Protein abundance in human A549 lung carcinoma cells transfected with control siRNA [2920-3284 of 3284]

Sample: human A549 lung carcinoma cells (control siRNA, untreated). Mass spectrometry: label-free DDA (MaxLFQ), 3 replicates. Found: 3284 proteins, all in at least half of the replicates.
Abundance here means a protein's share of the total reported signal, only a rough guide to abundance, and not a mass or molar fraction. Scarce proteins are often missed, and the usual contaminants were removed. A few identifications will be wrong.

2920. CUSTOS, Protein CUSTOS [14 ppm]
2921. IMPDH1, Inosine-5'-monophosphate dehydrogenase 1 [14 ppm]
2922. FNTA, Protein farnesyltransferase/geranylgeranyltransferase type-1 subunit alpha [14 ppm]
2923. ANKHD1, Ankyrin repeat and KH domain-containing protein 1 [14 ppm]
2924. PREPL, Prolyl endopeptidase-like [14 ppm, found in 2 of 3]
2925. SLC25A12, Electrogenic aspartate/glutamate antiporter SLC25A12, mitochondrial [14 ppm]
2926. RSRC2, Arginine/serine-rich coiled-coil protein 2 [14 ppm, found in 2 of 3]
2927. FAM177A1, Protein FAM177A1 [14 ppm, found in 2 of 3]
2928. NUDT2, Bis(5'-nucleosyl)-tetraphosphatase [asymmetrical] [14 ppm, found in 2 of 3]
2929. MON2, Protein MON2 homolog [14 ppm]
2930. RCL1, RNA 3'-terminal phosphate cyclase-like protein [14 ppm]
2931. RBBP5, Retinoblastoma-binding protein 5 [14 ppm]
2932. SULT1A3, Sulfotransferase 1A3 [14 ppm]
2933. GTF3C1, General transcription factor 3C polypeptide 1 [14 ppm]
2934. PELO, Protein pelota homolog [14 ppm]
2935. WDR3, WD repeat-containing protein 3 [14 ppm, found in 2 of 3]
2936. ARHGAP18, Rho GTPase-activating protein 18 [14 ppm]
2937. CCDC9, Coiled-coil domain-containing protein 9 [14 ppm]
2938. RABGAP1, Rab GTPase-activating protein 1 [14 ppm]
2939. POLA2, DNA polymerase alpha subunit B [14 ppm, found in 2 of 3]
2940. NAPG, Gamma-soluble NSF attachment protein [14 ppm]
2941. AQR, RNA helicase aquarius [14 ppm]
2942. NCBP2, Nuclear cap-binding protein subunit 2 [14 ppm, found in 2 of 3]
2943. QRICH1, Transcriptional regulator QRICH1 [14 ppm]
2944. TFCP2, Alpha-globin transcription factor CP2 [14 ppm, found in 2 of 3]
2945. CHMP1B, Charged multivesicular body protein 1b [14 ppm, found in 2 of 3]
2946. RHPN2, Rhophilin-2 [14 ppm]
2947. RNF114, E3 ubiquitin-protein ligase RNF114 [14 ppm]
2948. RNF2, E3 ubiquitin-protein ligase RING2 [14 ppm]
2949. NOMO1, BOS complex subunit NOMO1 [14 ppm]
2950. PURA, Transcriptional activator protein Pur-alpha [14 ppm]
2951. DECR2, Peroxisomal 2,4-dienoyl-CoA reductase [(3E)-enoyl-CoA-producing] [14 ppm]
2952. NUP153, Nuclear pore complex protein Nup153 [14 ppm, found in 2 of 3]
2953. YIPF6, Protein YIPF6 [14 ppm]
2954. EXOC2, Exocyst complex component 2 [13 ppm]
2955. CDC16, Cell division cycle protein 16 homolog [13 ppm, found in 2 of 3]
2956. CDC34, Ubiquitin-conjugating enzyme E2 R1 [13 ppm, found in 2 of 3]
2957. PLBD2, Putative phospholipase B-like 2 [13 ppm, found in 2 of 3]
2958. DDX41, Probable ATP-dependent RNA helicase DDX41 [13 ppm]
2959. ARL2, ADP-ribosylation factor-like protein 2 [13 ppm, found in 2 of 3]
2960. AVEN, Cell death regulator Aven [13 ppm]
2961. PON3, Serum paraoxonase/lactonase 3 [13 ppm, found in 2 of 3]
2962. RAVER1, Ribonucleoprotein PTB-binding 1 [13 ppm]
2963. GOLPH3L, Golgi phosphoprotein 3-like [13 ppm, found in 2 of 3]
2964. PTP4A2, Protein tyrosine phosphatase type IVA 2 [13 ppm, found in 2 of 3]
2965. WDR26, WD repeat-containing protein 26 [13 ppm]
2966. THOC1, THO complex subunit 1 [13 ppm]
2967. RHOT1, Mitochondrial Rho GTPase 1 [13 ppm]
2968. TMED1, Transmembrane emp24 domain-containing protein 1 [13 ppm, found in 2 of 3]
2969. SARG, Specifically androgen-regulated gene protein [13 ppm]
2970. WDR75, WD repeat-containing protein 75 [13 ppm, found in 2 of 3]
2971. RPRD2, Regulation of nuclear pre-mRNA domain-containing protein 2 [13 ppm]
2972. RPL26L1, Ribosomal protein uL24-like [13 ppm, found in 2 of 3]
2973. EPHB2, Ephrin type-B receptor 2 [13 ppm]
2974. RPIA, Ribose-5-phosphate isomerase [13 ppm, found in 2 of 3]
2975. TBL1XR1, F-box-like/WD repeat-containing protein TBL1XR1 [13 ppm]
2976. HSPA13, Heat shock 70 kDa protein 13 [13 ppm]
2977. ATP2C1, Calcium-transporting ATPase type 2C member 1 [13 ppm]
2978. MSTO1, Protein misato homolog 1 [13 ppm]
2979. UTP15, U3 small nucleolar RNA-associated protein 15 homolog [13 ppm]
2980. FAR1, Fatty acyl-CoA reductase 1 [13 ppm]
2981. EIF2B5, Translation initiation factor eIF2B subunit epsilon [13 ppm]
2982. ABCF3, ATP-binding cassette sub-family F member 3 [13 ppm]
2983. GOLGA7, Golgin subfamily A member 7 [13 ppm]
2984. LYAR, Cell growth-regulating nucleolar protein [13 ppm, found in 2 of 3]
2985. ITPRIP, Inositol 1,4,5-trisphosphate receptor-interacting protein [13 ppm]
2986. SEPTIN8, Septin-8 [13 ppm, found in 2 of 3]
2987. PUM2, Pumilio homolog 2 [13 ppm, found in 2 of 3]
2988. NOC3L, Nucleolar complex protein 3 homolog [13 ppm, found in 2 of 3]
2989. MORF4L2, Mortality factor 4-like protein 2 [13 ppm]
2990. GLA, Alpha-galactosidase A [13 ppm, found in 2 of 3]
2991. NOP14, Nucleolar protein 14 [13 ppm, found in 2 of 3]
2992. NUMB, Protein numb homolog [13 ppm, found in 2 of 3]
2993. EXOC5, Exocyst complex component 5 [13 ppm]
2994. TMEM9, Proton-transporting V-type ATPase complex assembly regulator TMEM9 [13 ppm, found in 2 of 3]
2995. ERGIC2, Endoplasmic reticulum-Golgi intermediate compartment protein 2 [13 ppm, found in 2 of 3]
2996. KCMF1, E3 ubiquitin-protein ligase KCMF1 [12 ppm]
2997. RNF7, RING-box protein 2 [12 ppm]
2998. MPHOSPH6, M-phase phosphoprotein 6 [12 ppm]
2999. NOL10, Nucleolar protein 10 [12 ppm, found in 2 of 3]
3000. SEC24A, Protein transport protein Sec24A [12 ppm]
3001. NGDN, Neuroguidin [12 ppm, found in 2 of 3]
3002. CCNT1, Cyclin-T1 [12 ppm]
3003. AMPD2, AMP deaminase 2 [12 ppm]
3004. POP1, Ribonucleases P/MRP protein subunit POP1 [12 ppm]
3005. POLR1D, DNA-directed RNA polymerases I and III subunit RPAC2 [12 ppm, found in 2 of 3]
3006. TRIM4, E3 ubiquitin-protein ligase TRIM4 [12 ppm]
3007. LARP7, La-related protein 7 [12 ppm]
3008. ACTR1B, Beta-centractin [12 ppm, found in 2 of 3]
3009. STRA6, Receptor for retinol uptake STRA6 [12 ppm, found in 2 of 3]
3010. INPP4B, Inositol polyphosphate 4-phosphatase type II [12 ppm, found in 2 of 3]
3011. CASP3, Caspase-3 [12 ppm, found in 2 of 3]
3012. WIPF2, WAS/WASL-interacting protein family member 2 [12 ppm, found in 2 of 3]
3013. LARP4B, La-related protein 4B [12 ppm]
3014. GET4, Golgi to ER traffic protein 4 homolog [12 ppm, found in 2 of 3]
3015. USP8, Ubiquitin carboxyl-terminal hydrolase 8 [12 ppm]
3016. SLC25A22, Mitochondrial glutamate carrier 1 [12 ppm, found in 2 of 3]
3017. DDX20, Probable ATP-dependent RNA helicase DDX20 [12 ppm, found in 2 of 3]
3018. PM20D2, Xaa-Arg dipeptidase [12 ppm]
3019. SKIC2, Superkiller complex protein 2 [12 ppm]
3020. PPP4R1, Serine/threonine-protein phosphatase 4 regulatory subunit 1 [12 ppm]
3021. TAB1, TGF-beta-activated kinase 1 and MAP3K7-binding protein 1 [11 ppm]
3022. KIF23, Kinesin-like protein KIF23 [11 ppm, found in 2 of 3]
3023. GALNT1, Polypeptide N-acetylgalactosaminyltransferase 1 [11 ppm, found in 2 of 3]
3024. NSUN5, 28S rRNA (cytosine-C(5))-methyltransferase [11 ppm, found in 2 of 3]
3025. MTPAP, Poly(A) RNA polymerase, mitochondrial [11 ppm, found in 2 of 3]
3026. TLE1, Transducin-like enhancer protein 1 [11 ppm, found in 2 of 3]
3027. RBM15, RNA-binding protein 15 [11 ppm]
3028. RAB3D, Ras-related protein Rab-3D [11 ppm, found in 2 of 3]
3029. NME3, Nucleoside diphosphate kinase 3 [11 ppm, found in 2 of 3]
3030. PATL1, Protein PAT1 homolog 1 [11 ppm]
3031. MRPL32, Large ribosomal subunit protein bL32m [11 ppm, found in 2 of 3]
3032. FBXO2, F-box only protein 2 [11 ppm]
3033. TRIP4, Activating signal cointegrator 1 [11 ppm, found in 2 of 3]
3034. CNOT9, CCR4-NOT transcription complex subunit 9 [11 ppm]
3035. EPS15L1, Epidermal growth factor receptor substrate 15-like 1 [11 ppm]
3036. CSTF1, Cleavage stimulation factor subunit 1 [11 ppm, found in 2 of 3]
3037. ASPSCR1, Tether containing UBX domain for GLUT4 [11 ppm]
3038. DCAF13, DDB1- and CUL4-associated factor 13 [11 ppm]
3039. DNAJC13, DnaJ homolog subfamily C member 13 [11 ppm]
3040. COMMD4, COMM domain-containing protein 4 [11 ppm, found in 2 of 3]
3041. ATP6AP1, V-type proton ATPase subunit S1 [11 ppm, found in 2 of 3]
3042. ARHGEF10, Rho guanine nucleotide exchange factor 10 [11 ppm]
3043. LIMD1, LIM domain-containing protein 1 [11 ppm, found in 2 of 3]
3044. TAPBP, Tapasin [11 ppm]
3045. RSF1, Remodeling and spacing factor 1 [11 ppm, found in 2 of 3]
3046. MRPL14, Large ribosomal subunit protein uL14m [11 ppm, found in 2 of 3]
3047. MICOS13, MICOS complex subunit MIC13 [11 ppm, found in 2 of 3]
3048. TCAF1, TRPM8 channel-associated factor 1 [11 ppm]
3049. SCYL2, SCY1-like protein 2 [11 ppm]
3050. OCRL, Inositol polyphosphate 5-phosphatase OCRL [11 ppm]
3051. FAM91A1, Protein FAM91A1 [11 ppm, found in 2 of 3]
3052. CCDC97, Coiled-coil domain-containing protein 97 [11 ppm]
3053. SKIC3, Superkiller complex protein 3 [11 ppm]
3054. ETNK1, Ethanolamine kinase 1 [11 ppm]
3055. UPP1, Uridine phosphorylase 1 [11 ppm]
3056. EXOSC2, Exosome complex component RRP4 [11 ppm]
3057. CSTF2T, Cleavage stimulation factor subunit 2 tau variant [11 ppm]
3058. HDHD3, Haloacid dehalogenase-like hydrolase domain-containing protein 3 [11 ppm, found in 2 of 3]
3059. BABAM1, BRISC and BRCA1-A complex member 1 [11 ppm]
3060. ASDURF, ASNSD1 upstream open reading frame protein [11 ppm, found in 2 of 3]
3061. GIT1, ARF GTPase-activating protein GIT1 [11 ppm]
3062. STXBP2, Syntaxin-binding protein 2 [11 ppm]
3063. CBX8, Chromobox protein homolog 8 [11 ppm, found in 2 of 3]
3064. NR2C2AP, Nuclear receptor 2C2-associated protein [10 ppm]
3065. DHRS3, Short-chain dehydrogenase/reductase 3 [10 ppm, found in 2 of 3]
3066. FUNDC2, FUN14 domain-containing protein 2 [10 ppm]
3067. ABCB7, Iron-sulfur clusters transporter ABCB7, mitochondrial [10 ppm, found in 2 of 3]
3068. CASP7, Caspase-7 [10 ppm, found in 2 of 3]
3069. ZFP91, E3 ubiquitin-protein ligase ZFP91 [10 ppm, found in 2 of 3]
3070. WDR33, pre-mRNA 3' end processing protein WDR33 [10 ppm]
3071. RPS6KB1, Ribosomal protein S6 kinase beta-1 [10 ppm, found in 2 of 3]
3072. PCM1, Pericentriolar material 1 protein [10 ppm, found in 2 of 3]
3073. C1D, Nuclear nucleic acid-binding protein C1D [10 ppm, found in 2 of 3]
3074. ZNF787, Zinc finger protein 787 [10 ppm]
3075. KIFC3, Kinesin-like protein KIFC3 [10 ppm]
3076. CPSF4, Cleavage and polyadenylation specificity factor subunit 4 [10 ppm]
3077. IFIT5, Interferon-induced protein with tetratricopeptide repeats 5 [10 ppm, found in 2 of 3]
3078. BAD, Bcl2-associated agonist of cell death [10 ppm, found in 2 of 3]
3079. PTGFRN, Prostaglandin F2 receptor negative regulator [10 ppm]
3080. PDZD11, PDZ domain-containing protein 11 [10 ppm, found in 2 of 3]
3081. METTL16, RNA N(6)-adenosine-methyltransferase METTL16 [10 ppm]
3082. PGM2, Phosphopentomutase [10 ppm]
3083. CLIP2, CAP-Gly domain-containing linker protein 2 [9.9 ppm, found in 2 of 3]
3084. MSI2, RNA-binding protein Musashi homolog 2 [9.8 ppm, found in 2 of 3]
3085. ADAM17, Disintegrin and metalloproteinase domain-containing protein 17 [9.8 ppm]
3086. PRKAG1, 5'-AMP-activated protein kinase subunit gamma-1 [9.8 ppm]
3087. XAB2, Pre-mRNA-splicing factor SYF1 [9.8 ppm, found in 2 of 3]
3088. GAK, Cyclin-G-associated kinase [9.8 ppm, found in 2 of 3]
3089. VMA22, Vacuolar ATPase assembly protein VMA22 [9.7 ppm, found in 2 of 3]
3090. ZDHHC5, Palmitoyltransferase ZDHHC5 [9.7 ppm, found in 2 of 3]
3091. MSMO1, Methylsterol monooxygenase 1 [9.7 ppm, found in 2 of 3]
3092. SHC1, SHC-transforming protein 1 [9.6 ppm, found in 2 of 3]
3093. VPS18, Vacuolar protein sorting-associated protein 18 homolog [9.6 ppm]
3094. BRD4, Bromodomain-containing protein 4 [9.6 ppm, found in 2 of 3]
3095. MRPL48, Large ribosomal subunit protein mL48 [9.6 ppm, found in 2 of 3]
3096. CARS2, Probable cysteine--tRNA ligase, mitochondrial [9.5 ppm, found in 2 of 3]
3097. TCIRG1, V-type proton ATPase 116 kDa subunit a 3 [9.4 ppm, found in 2 of 3]
3098. FAHD2A, Oxaloacetate tautomerase FAHD2A, mitochondrial [9.4 ppm]
3099. VPS33A, Vacuolar protein sorting-associated protein 33A [9.4 ppm, found in 2 of 3]
3100. PPP1R12C, Protein phosphatase 1 regulatory subunit 12C [9.3 ppm]
3101. MPHOSPH8, M-phase phosphoprotein 8 [9.3 ppm, found in 2 of 3]
3102. LPGAT1, Acyl-CoA:lysophosphatidylglycerol acyltransferase 1 [9.3 ppm]
3103. NELFE, Negative elongation factor E [9.2 ppm]
3104. ABRAXAS2, BRISC complex subunit Abraxas 2 [9.2 ppm]
3105. TIMM10B, Mitochondrial import inner membrane translocase subunit Tim10 B [9.2 ppm, found in 2 of 3]
3106. TMEM126A, Transmembrane protein 126A [9.1 ppm]
3107. TTI1, TELO2-interacting protein 1 homolog [9.1 ppm, found in 2 of 3]
3108. INTS11, Integrator complex subunit 11 [9.1 ppm]
3109. PFKFB3, 6-phosphofructo-2-kinase/fructose-2,6-bisphosphatase 3 [9.1 ppm, found in 2 of 3]
3110. YIPF5, Protein YIPF5 [8.9 ppm]
3111. ZC3H18, Zinc finger CCCH domain-containing protein 18 [8.9 ppm, found in 2 of 3]
3112. Mgu, Uroporphyrinogen-III synthase [8.9 ppm, found in 2 of 3]
3113. HBS1L, HBS1-like protein [8.9 ppm, found in 2 of 3]
3114. BOLA1, BolA-like protein 1 [8.9 ppm, found in 2 of 3]
3115. HAX1, HCLS1-associated protein X-1 [8.8 ppm, found in 2 of 3]
3116. NCBP3, Nuclear cap-binding protein subunit 3 [8.8 ppm]
3117. NARS2, Asparaginyl-tRNA synthetase [8.8 ppm]
3118. GTF3C3, General transcription factor 3C polypeptide 3 [8.8 ppm]
3119. MRPS5, Small ribosomal subunit protein uS5m [8.7 ppm, found in 2 of 3]
3120. LIG3, DNA ligase 3 [8.7 ppm, found in 2 of 3]
3121. BCKDHA, 2-oxoisovalerate dehydrogenase subunit alpha, mitochondrial [8.7 ppm, found in 2 of 3]
3122. TRUB1, Pseudouridylate synthase TRUB1 [8.7 ppm, found in 2 of 3]
3123. BABAM2, BRISC and BRCA1-A complex member 2 [8.6 ppm, found in 2 of 3]
3124. MMUT, Methylmalonyl-CoA mutase, mitochondrial [8.6 ppm, found in 2 of 3]
3125. AFAP1L2, Actin filament-associated protein 1-like 2 [8.6 ppm]
3126. CCDC50, Coiled-coil domain-containing protein 50 [8.6 ppm, found in 2 of 3]
3127. SYNM, Synemin [8.6 ppm]
3128. TM9SF1, Transmembrane 9 superfamily member 1 [8.6 ppm, found in 2 of 3]
3129. DLG1, Disks large homolog 1 [8.6 ppm]
3130. MAPRE2, Microtubule-associated protein RP/EB family member 2 [8.6 ppm]
3131. COMMD10, COMM domain-containing protein 10 [8.5 ppm, found in 2 of 3]
3132. PSEN1, Presenilin-1 [8.5 ppm, found in 2 of 3]
3133. LRBA, Lipopolysaccharide-responsive and beige-like anchor protein [8.5 ppm]
3134. GRIPAP1, GRIP1-associated protein 1 [8.4 ppm, found in 2 of 3]
3135. GNL1, Guanine nucleotide-binding protein-like 1 [8.4 ppm, found in 2 of 3]
3136. GPRC5C, G-protein coupled receptor family C group 5 member C [8.4 ppm, found in 2 of 3]
3137. MRPL34, Large ribosomal subunit protein bL34m [8.4 ppm]
3138. DIDO1, Death-inducer obliterator 1 [8.4 ppm]
3139. RNF149, E3 ubiquitin-protein ligase RNF149 [8.4 ppm, found in 2 of 3]
3140. ZW10, Centromere/kinetochore protein zw10 homolog [8.3 ppm, found in 2 of 3]
3141. LRRC20, Leucine-rich repeat-containing protein 20 [8.3 ppm]
3142. EIF1AD, Probable RNA-binding protein EIF1AD [8.3 ppm, found in 2 of 3]
3143. ERAL1, GTPase Era, mitochondrial [8.3 ppm]
3144. PCYT2, Ethanolamine-phosphate cytidylyltransferase [8.3 ppm, found in 2 of 3]
3145. PPIG, Peptidyl-prolyl cis-trans isomerase G [8.3 ppm, found in 2 of 3]
3146. RABL6, Rab-like protein 6 [8.3 ppm, found in 2 of 3]
3147. GDAP1, Ganglioside-induced differentiation-associated protein 1 [8.2 ppm, found in 2 of 3]
3148. ALDH1A3, Retinaldehyde dehydrogenase 3 [8.2 ppm]
3149. TOX4, TOX high mobility group box family member 4 [8.2 ppm, found in 2 of 3]
3150. SRFBP1, Serum response factor-binding protein 1 [8.2 ppm, found in 2 of 3]
3151. THBS1, Thrombospondin-1 [8.1 ppm, found in 2 of 3]
3152. EPS8, Epidermal growth factor receptor kinase substrate 8 [8.1 ppm]
3153. BRAT1, Integrator complex assembly factor BRAT1 [8.1 ppm]
3154. ARMCX3, Armadillo repeat-containing X-linked protein 3 [8.1 ppm, found in 2 of 3]
3155. CHD3, Chromodomain-helicase-DNA-binding protein 3 [8.1 ppm, found in 2 of 3]
3156. NRCAM, Neuronal cell adhesion molecule [8.1 ppm, found in 2 of 3]
3157. MRPL22, Large ribosomal subunit protein uL22m [8.1 ppm]
3158. DOCK7, Dedicator of cytokinesis protein 7 [8 ppm, found in 2 of 3]
3159. SCAF11, Protein SCAF11 [8 ppm]
3160. ESF1, ESF1 homolog [7.9 ppm, found in 2 of 3]
3161. RER1, Protein RER1 [7.9 ppm, found in 2 of 3]
3162. DNAJC10, DnaJ homolog subfamily C member 10 [7.9 ppm]
3163. EXOC1, Exocyst complex component 1 [7.9 ppm, found in 2 of 3]
3164. CLMN, Calmin [7.9 ppm]
3165. ANO6, Anoctamin-6 [7.8 ppm, found in 2 of 3]
3166. CLCC1, Chloride channel CLIC-like protein 1 [7.8 ppm, found in 2 of 3]
3167. CIAO2A, Cytosolic iron-sulfur assembly component 2A [7.8 ppm, found in 2 of 3]
3168. DDB2, DNA damage-binding protein 2 [7.8 ppm, found in 2 of 3]
3169. SH3GLB2, Endophilin-B2 [7.8 ppm, found in 2 of 3]
3170. LYSMD2, LysM and putative peptidoglycan-binding domain-containing protein 2 [7.8 ppm, found in 2 of 3]
3171. NUB1, NEDD8 ultimate buster 1 [7.7 ppm]
3172. PPAN, Suppressor of SWI4 1 homolog [7.7 ppm, found in 2 of 3]
3173. CIRBP, Cold-inducible RNA-binding protein [7.6 ppm, found in 2 of 3]
3174. TBK1, Serine/threonine-protein kinase TBK1 [7.6 ppm, found in 2 of 3]
3175. MAP4K5, Mitogen-activated protein kinase kinase kinase kinase 5 [7.6 ppm, found in 2 of 3]
3176. STK39, STE20/SPS1-related proline-alanine-rich protein kinase [7.6 ppm, found in 2 of 3]
3177. SLC39A10, Zinc transporter ZIP10 [7.6 ppm]
3178. SACM1L, Phosphatidylinositol-3-phosphatase SAC1 [7.5 ppm, found in 2 of 3]
3179. KIDINS220, Kinase D-interacting substrate of 220 kDa [7.5 ppm, found in 2 of 3]
3180. KIF4A, Chromosome-associated kinesin KIF4A [7.5 ppm, found in 2 of 3]
3181. SLC67A1, Solute carrier family 67 member A1 [7.5 ppm]
3182. UBE2Q1, Ubiquitin-conjugating enzyme E2 Q1 [7.5 ppm, found in 2 of 3]
3183. TRMT1L, tRNA (guanine(27)-N(2))-dimethyltransferase [7.5 ppm, found in 2 of 3]
3184. PURB, Transcriptional regulator protein Pur-beta [7.4 ppm]
3185. SLC25A4, ADP/ATP translocase 1 [7.4 ppm, found in 2 of 3]
3186. TBC1D13, TBC1 domain family member 13 [7.3 ppm, found in 2 of 3]
3187. SNX4, Sorting nexin-4 [7.3 ppm]
3188. SPAG7, Sperm-associated antigen 7 [7.3 ppm, found in 2 of 3]
3189. DERPC, Decreased expression in renal and prostate cancer protein [7.3 ppm, found in 2 of 3]
3190. CAMK2G, Calcium/calmodulin-dependent protein kinase type II subunit gamma [7.2 ppm, found in 2 of 3]
3191. ANAPC2, Anaphase-promoting complex subunit 2 [7.1 ppm, found in 2 of 3]
3192. IPO8, Importin-8 [7.1 ppm, found in 2 of 3]
3193. ACADSB, Short/branched chain specific acyl-CoA dehydrogenase, mitochondrial [7 ppm]
3194. YIF1B, Protein YIF1B [7 ppm, found in 2 of 3]
3195. PTPN23, Tyrosine-protein phosphatase non-receptor type 23 [7 ppm, found in 2 of 3]
3196. APPL1, DCC-interacting protein 13-alpha [7 ppm, found in 2 of 3]
3197. AGL, Glycogen debranching enzyme [7 ppm, found in 2 of 3]
3198. POLR1E, DNA-directed RNA polymerase I subunit RPA49 [7 ppm, found in 2 of 3]
3199. RB1, Retinoblastoma-associated protein [6.9 ppm, found in 2 of 3]
3200. ATP6AP2, Renin receptor [6.9 ppm, found in 2 of 3]
3201. INTS13, Integrator complex subunit 13 [6.9 ppm, found in 2 of 3]
3202. TYSND1, Peroxisomal leader peptide-processing protease [6.9 ppm]
3203. ZCCHC8, Zinc finger CCHC domain-containing protein 8 [6.8 ppm, found in 2 of 3]
3204. STK4, Serine/threonine-protein kinase 4 [6.8 ppm, found in 2 of 3]
3205. GTF3C2, General transcription factor 3C polypeptide 2 [6.8 ppm, found in 2 of 3]
3206. SEC24D, Protein transport protein Sec24D [6.8 ppm, found in 2 of 3]
3207. PLCG1, 1-phosphatidylinositol 4,5-bisphosphate phosphodiesterase gamma-1 [6.7 ppm, found in 2 of 3]
3208. RHOB, Rho-related GTP-binding protein RhoB [6.7 ppm, found in 2 of 3]
3209. TCF12, Transcription factor 12 [6.6 ppm, found in 2 of 3]
3210. GOLIM4, Golgi integral membrane protein 4 [6.6 ppm]
3211. SMAD1, Mothers against decapentaplegic homolog 1 [6.5 ppm, found in 2 of 3]
3212. TTC4, Tetratricopeptide repeat protein 4 [6.5 ppm, found in 2 of 3]
3213. IRF2BP1, Interferon regulatory factor 2-binding protein 1 [6.3 ppm, found in 2 of 3]
3214. TBC1D17, TBC1 domain family member 17 [6.3 ppm, found in 2 of 3]
3215. UNG, Uracil-DNA glycosylase [6.3 ppm, found in 2 of 3]
3216. IGFBP7, Insulin-like growth factor-binding protein 7 [6.3 ppm, found in 2 of 3]
3217. MBD3, Methyl-CpG-binding domain protein 3 [6.3 ppm, found in 2 of 3]
3218. ARRB1, Beta-arrestin-1 [6.3 ppm, found in 2 of 3]
3219. SP1, Transcription factor Sp1 [6.3 ppm, found in 2 of 3]
3220. IKBKB, Inhibitor of nuclear factor kappa-B kinase subunit beta [6.2 ppm, found in 2 of 3]
3221. MIPEP, Mitochondrial intermediate peptidase [6.2 ppm, found in 2 of 3]
3222. EED, Polycomb protein EED [6.2 ppm]
3223. BIRC6, Dual E2 ubiquitin-conjugating enzyme/E3 ubiquitin-protein ligase BIRC6 [6.2 ppm, found in 2 of 3]
3224. SMARCA2, SWI/SNF-related matrix-associated actin-dependent regulator of chromatin subfamily A member 2 [6 ppm, found in 2 of 3]
3225. BCAT1, Branched-chain-amino-acid aminotransferase, cytosolic [5.9 ppm, found in 2 of 3]
3226. LCMT1, Leucine carboxyl methyltransferase 1 [5.9 ppm]
3227. KRAS, GTPase KRas [5.8 ppm, found in 2 of 3]
3228. GOLGA1, Golgin subfamily A member 1 [5.8 ppm, found in 2 of 3]
3229. ERAP1, Endoplasmic reticulum aminopeptidase 1 [5.7 ppm, found in 2 of 3]
3230. C15orf40, UPF0235 protein C15orf40 [5.6 ppm, found in 2 of 3]
3231. SIN3A, Paired amphipathic helix protein Sin3a [5.6 ppm, found in 2 of 3]
3232. DIMT1, Dimethyladenosine transferase [5.6 ppm]
3233. TSR2, Pre-rRNA-processing protein TSR2 homolog [5.5 ppm, found in 2 of 3]
3234. MFN1, Mitofusin-1 [5.5 ppm, found in 2 of 3]
3235. VPS37A, Vacuolar protein sorting-associated protein 37A [5.5 ppm, found in 2 of 3]
3236. TAOK1, Serine/threonine-protein kinase TAO1 [5.5 ppm, found in 2 of 3]
3237. RFC1, Replication factor C subunit 1 [5.4 ppm, found in 2 of 3]
3238. ABI2, Abl interactor 2 [5.4 ppm, found in 2 of 3]
3239. ACSF2, Medium-chain acyl-CoA ligase ACSF2, mitochondrial [5.3 ppm]
3240. ZFP36L2, mRNA decay activator protein ZFP36L2 [5.3 ppm, found in 2 of 3]
3241. LMAN2L, VIP36-like protein [5.2 ppm, found in 2 of 3]
3242. EXD2, Exonuclease 3'-5' domain-containing protein 2 [5.2 ppm, found in 2 of 3]
3243. MTCH1, Mitochondrial carrier homolog 1 [5.2 ppm, found in 2 of 3]
3244. LEMD3, Inner nuclear membrane protein Man1 [5.1 ppm, found in 2 of 3]
3245. MOV10, Helicase MOV-10 [5.1 ppm, found in 2 of 3]
3246. TPX2, Targeting protein for Xklp2 [5 ppm, found in 2 of 3]
3247. AAMP, Angio-associated migratory cell protein [5 ppm, found in 2 of 3]
3248. RASA1, Ras GTPase-activating protein 1 [5 ppm, found in 2 of 3]
3249. VPS33B, Vacuolar protein sorting-associated protein 33B [5 ppm, found in 2 of 3]
3250. IGF2BP2, Insulin-like growth factor 2 mRNA-binding protein 2 [4.9 ppm, found in 2 of 3]
3251. RNF170, E3 ubiquitin-protein ligase RNF170 [4.9 ppm, found in 2 of 3]
3252. GABARAPL2, Gamma-aminobutyric acid receptor-associated protein-like 2 [4.9 ppm, found in 2 of 3]
3253. CAB39, Calcium-binding protein 39 [4.8 ppm, found in 2 of 3]
3254. MRPS21, Small ribosomal subunit protein bS21m [4.8 ppm, found in 2 of 3]
3255. PRIM2, DNA primase large subunit [4.8 ppm, found in 2 of 3]
3256. TERF2, Telomeric repeat-binding factor 2 [4.8 ppm, found in 2 of 3]
3257. NDUFAF3, NADH dehydrogenase [ubiquinone] 1 alpha subcomplex assembly factor 3 [4.7 ppm, found in 2 of 3]
3258. LGALSL, Galectin-related protein [4.7 ppm, found in 2 of 3]
3259. RPP25, Ribonuclease P protein subunit p25 [4.6 ppm, found in 2 of 3]
3260. GAN, Gigaxonin [4.5 ppm]
3261. FOCAD, Focadhesin [4.5 ppm, found in 2 of 3]
3262. CDIPT, CDP-diacylglycerol--inositol 3-phosphatidyltransferase [4.4 ppm, found in 2 of 3]
3263. JAK1, Tyrosine-protein kinase JAK1 [4.4 ppm, found in 2 of 3]
3264. QTRT1, Queuine tRNA-ribosyltransferase catalytic subunit 1 [4.4 ppm, found in 2 of 3]
3265. GATAD2A, Transcriptional repressor p66-alpha [4.4 ppm, found in 2 of 3]
3266. PTPRJ, Receptor-type tyrosine-protein phosphatase eta [4.4 ppm, found in 2 of 3]
3267. VPS51, Vacuolar protein sorting-associated protein 51 homolog [4.3 ppm, found in 2 of 3]
3268. FNBP4, Formin-binding protein 4 [4.3 ppm, found in 2 of 3]
3269. PPP1R18, Phostensin [4.3 ppm, found in 2 of 3]
3270. GLYR1, Cytokine-like nuclear factor N-PAC [4.2 ppm, found in 2 of 3]
3271. ARMC6, Armadillo repeat-containing protein 6 [4.1 ppm, found in 2 of 3]
3272. TRIM65, E3 ubiquitin-protein ligase TRIM65 [4 ppm, found in 2 of 3]
3273. PITHD1, PITH domain-containing protein 1 [3.8 ppm, found in 2 of 3]
3274. PKN2, Serine/threonine-protein kinase N2 [3.7 ppm, found in 2 of 3]
3275. BAZ1A, Bromodomain adjacent to zinc finger domain protein 1A [3.7 ppm, found in 2 of 3]
3276. SUZ12, Polycomb protein SUZ12 [3.6 ppm, found in 2 of 3]
3277. MYO15B, Unconventional myosin-XVB [3.5 ppm, found in 2 of 3]
3278. EXOC6, Exocyst complex component 6 [3.4 ppm, found in 2 of 3]
3279. BCAP29, B-cell receptor-associated protein 29 [3.3 ppm, found in 2 of 3]
3280. SMG9, Nonsense-mediated mRNA decay factor SMG9 [3.3 ppm, found in 2 of 3]
3281. RTF1, RNA polymerase-associated protein RTF1 homolog [3.2 ppm, found in 2 of 3]
3282. TXLNG, Gamma-taxilin [3.1 ppm, found in 2 of 3]
3283. NADSYN1, Glutamine-dependent NAD(+) synthetase [2.6 ppm, found in 2 of 3]
3284. LLGL1, Lethal(2) giant larvae protein homolog 1 [2 ppm, found in 2 of 3]